Drosophila melanogaster AnxB9, Annexin B9

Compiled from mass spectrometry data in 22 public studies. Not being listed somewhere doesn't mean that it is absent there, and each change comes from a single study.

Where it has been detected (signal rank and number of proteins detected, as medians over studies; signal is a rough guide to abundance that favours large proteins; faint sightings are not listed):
• S2R+ cells | rank 85 of 4200 (1 study)
• prepupa | rank 190 of 6900 (1 study)
• larva | rank 210 of 5100 (2 studies, 110 to 300)
• S2 cells | rank 120 of 1400 (1 study)
• head | rank 220 of 4600 (4 studies, 200 to 320)
• whole body | rank 230 of 3100 (3 studies, 130 to 260)
• S2 cells (Drosophila melanogaster with Cricket paralysis virus) | rank 160 of 1400 (1 study)
• female reproductive tract | rank 180 of 1700 (1 study)
• trachea | rank 120 of 700 (1 study)
• flight muscle | rank 300 of 2200 (1 study)
• midgut | rank 270 of 1400 (3 studies, 130 to 420)
• testis | rank 730 of 5700 (1 study)
• preblastoderm embryo extract | rank 610 of 2500 (1 study)
• male accessory gland | rank 490 of 1500 (1 study)
• embryo | rank 520 of 1600 (1 study)

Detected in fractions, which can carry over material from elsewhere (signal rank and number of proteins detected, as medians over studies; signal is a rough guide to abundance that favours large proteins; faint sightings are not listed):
• L2-4 cells, membranes | rank 110 of 3900 (1 study)
• L2-4 cells, final pellet | rank 100 of 3300 (1 study)
• L2-4 cells, soluble nuclear extract | rank 130 of 3800 (1 study)
• L2-4 cells, cytoplasm | rank 150 of 3300 (1 study)
• L2-4 cells, chromatin | rank 320 of 3400 (1 study)
• brain, mitochondria | rank 270 of 2000 (1 study)
• S2 cells, lipid droplets | rank 420 of 4100 (1 study)

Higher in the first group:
• salm knockdown vs wild type [indirect flight muscles of adult Drosophila melanogaster]: 3.7x (n=2)